**Homo sapiens SH2 domain-containing protein 5 (SH2D5) [Q6ZV89]**

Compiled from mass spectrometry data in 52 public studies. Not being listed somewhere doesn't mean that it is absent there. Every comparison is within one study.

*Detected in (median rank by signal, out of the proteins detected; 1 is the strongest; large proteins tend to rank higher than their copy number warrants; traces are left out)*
• CA1 region of hippocampus | no. 1900 of 5300 (1 study)
• temporal lobe | no. 1800 of 3800 (1 study)
• entorhinal cortex | no. 2100 of 4800 (1 study)
• perirhinal cortex | no. 2100 of 4900 (1 study)
• hippocampus | no. 2100 of 4200 (3 studies, 2000 to 2500)
• frontal cortex | no. 2100 of 3700 (3 studies, 1800 to 4400)
• white matter | no. 3000 of 6900 (1 study)
• prefrontal cortex | no. 3500 of 8500 (1 study)
• premotor cortex | no. 2400 of 3700 (1 study)
• limbal epithelial stem cells | no. 2500 of 4100 (1 study)
• substantia nigra | no. 2900 of 5000 (2 studies, 2200 to 3500)
• parietal cortex | no. 2500 of 3700 (1 study)
• brain | no. 2800 of 4300 (2 studies, 2500 to 3000)
• cerebral cortex | no. 2800 of 4200 (2 studies, 1600 to 3900)
• bronchial epithelial cells | no. 3200 of 5500 (1 study)
• dentate gyrus | no. 3000 of 4900 (1 study)
• bronchial epithelial cells (Homo sapiens with Severe acute respiratory syndrome-related coronavirus) | no. 3300 of 5400 (1 study)
• bronchial epithelial cells (Homo sapiens with Severe acute respiratory syndrome coronavirus 2) | no. 3400 of 5400 (1 study)
• induced pluripotent stem cells | no. 4000 of 7300 (1 study)
• temporal cortex | no. 3600 of 5300 (1 study)
• Merkel cell carcinoma xenograft tumor (Homo sapiens with Mus musculus) | no. 5400 of 11000 (1 study)
• head and neck squamous cell carcinoma tumor | no. 5000 of 9200 (1 study)
• 1321N1 cells | no. 5800 of 11000 (1 study)
• skin fibroblasts | no. 4800 of 7300 (2 studies, 3600 to 5900)
• PANC-1 cells | no. 5200 of 7800 (1 study)
• hTERT RPE-1 cells | no. 5000 of 7100 (1 study)
• NCI-H660 cells | no. 5900 of 9500 (1 study)
• PC-3 cells | no. 5800 of 9000 (1 study)
• HCT116 cells | no. 7000 of 11000 (1 study)
• iPSC-derived cardiomyocytes | no. 7200 of 11000 (1 study)

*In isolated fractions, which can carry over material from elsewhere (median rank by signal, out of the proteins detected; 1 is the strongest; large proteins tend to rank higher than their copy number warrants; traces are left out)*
• angular gyrus, sarkosyl-insoluble fraction | no. 700 of 7500 (1 study)

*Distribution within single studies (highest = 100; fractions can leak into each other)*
• MDA-MB-157 cells 100, HCC38 cells 45, HCC1143 cells 45, BT-20 cells 42, down to T47D cells 21
• 697 cells 100, A3 cells 65, TANOUE cells 58, NALM-16 cells 54, down to 380 cells 4

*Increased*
• human A549-ACE2 cells | DZNep vs vehicle, SARS-CoV-2 infected | quantified only in SARS-CoV-2 DZNep (n=4)
• 10-week cortical organoids differentiated from human induced pluripotent stem cells vs human induced pluripotent stem cells (UCLiOO017-A-1 line) | cortical organoids (IDMA medium) vs undifferentiated iPSCs | quantified only in IDMA organoid (n=3)
• cultured human cells (FamC set) | Torin plus ATR inhibitor vs Torin alone | 1.5× (n=4)
• patient-derived GNS166 glioma stem cells cultured as adherent neural stem cell cultures | 5 µM FRB44 vs untreated | 2.1× (n=4)
• patient-derived GNS166 glioma stem cells cultured as adherent neural stem cell cultures | 5 µM FRB56 vs untreated | 1.9× (n=4)
• human LUHMES cells differentiated towards neurons in culture | day 15 of differentiation vs day 0, wild type | 2.3× (n=3)
• human MDA-MB-231 triple-negative breast cancer cells | radioresistant vs parental (radiosensitive) | 1.9× (n=3)
• human induced pluripotent stem cell-derived retinal pigment epithelium monolayers | 12 h after enzymatic dissociation vs undissociated monolayer | 1.9× (n=3)
• human induced pluripotent stem cell-derived retinal pigment epithelium monolayers | 48 h after enzymatic dissociation vs undissociated monolayer | 2× (n=3)
• in vitro differentiated human SGBS adipocytes | 10 µM TBBPA vs DMSO (8 days) | quantified only in TBBPA 10 µM 8d (n=4)
• trophoblast organoids derived from human trophoblast stem cells | BAP1 overexpression vs control | 1.9× (n=3)

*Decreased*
• brain tissue from human donors | c9+FTLD-TDP vs healthy control | 1.8× (n=10)
• cultured human cells (FamC set) | Torin plus CK2 inhibitor vs Torin alone | 1.3× (n=4)
• human HCC827 lung adenocarcinoma cells | gefitinib-resistant HCC827/GR vs parental HCC827 | 1.6× (n=3)
• proliferative early-passage human IMR90 lung fibroblasts | hydrogen peroxide (2 h, lysed 24 h later) vs untreated | 1.8× (n=3)
• human iPSC-derived endothelial cells vs human induced pluripotent stem cells | iPSC-derived endothelial cells (day 21) vs undifferentiated iPSCs | quantified only in iPSC (n=3)
• human induced pluripotent stem cells differentiated into keratinocytes in culture | day 17 of differentiation vs day 0 | quantified only in Day 0 (n=5)
• human KOLF2.1J iPSCs differentiated into neurons in culture | day 3 of neuronal differentiation vs undifferentiated iPSCs | 3.7× (n=5)
• human LX2 hepatic stellate cells | A-83-01 vs no inhibitor, both with TGFb | 1.6× (n=3)

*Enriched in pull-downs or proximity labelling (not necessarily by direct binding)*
• GFP-Trap pull-downs from human HEK293 cells overexpressing EGFP-tagged constructs | EGFP-MAST1 truncation mast116 pull-down vs EGFP alone | quantified only in MAST1 trunc 116 (n=3)
• GFP-Trap pull-downs from human HEK293 cells overexpressing EGFP-tagged constructs | EGFP-MAST1 truncation mast168 pull-down vs EGFP alone | quantified only in MAST1 trunc 168 (n=3)
• anti-GFP pull-downs from human MDA-MB-231 breast cancer cells stably expressing GFP or GFP-PRICKLE1 | GFP-PRICKLE1 pull-down vs GFP alone | quantified only in GFP-PRICKLE1 (n=2)

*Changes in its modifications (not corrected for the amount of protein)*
• S12 phosphorylation (Q6ZV89): human retinal pigment epithelial cells | USP7 inhibitor (2 h) vs untreated | 1.5× lower (n=3)
• S12 phosphorylation (Q6ZV89): human retinal pigment epithelial cells | okadaic acid vs untreated | 1.3× lower (n=3)
• S12 phosphorylation (Q6ZV89): human SW-480 colorectal adenocarcinoma cells | LB-100 (4 µM, 12 h) vs untreated | 2.3× higher (n=4)
• S197 phosphorylation (Q6ZV89): human OVCAR5 ovarian cancer cells | cisplatin for 24 h vs untreated, V5 control cells | quantified only in V5 untreated (n=4)
• S197 phosphorylation (Q6ZV89): human pancreatic ductal adenocarcinoma cells | copanlisib plus subasumstat (24 h) vs vehicle control (24 h) | 1.9× higher (n=3)
• S231 phosphorylation (Q6ZV89): human cardiac myocytes (HCM) in culture | 10% serum (10 min) vs untreated | 84× lower (n=4)
• S231 phosphorylation (Q6ZV89): human RPE-1 retinal pigment epithelial cells | DYRK1A(WT)-SFB overexpression vs parental | 1.6× lower (n=4)
• S411 phosphorylation (Q6ZV89): human cardiac myocytes (HCM) in culture | 10% serum (10 min) vs untreated | 7.7× higher (n=4)
• S415 phosphorylation (Q6ZV89): human BT-474 cells | 10% serum (10 min) vs untreated | 2.4× lower (n=4)
• S415 phosphorylation (Q6ZV89): human OVCAR5 ovarian cancer cells | cisplatin for 24 h vs untreated, V5 control cells | 2.1× lower (n=4)
• S415 phosphorylation (Q6ZV89): human OVCAR5 ovarian cancer cells | cisplatin for 24 h vs untreated, V5-CT45 cells | 1.7× lower (n=4)
• S415 phosphorylation (Q6ZV89): human RPE-1 retinal pigment epithelial cells | kinase-dead DYRK1A(K188R)-SFB vs wild-type DYRK1A-SFB overexpression | 2.4× higher (n=4)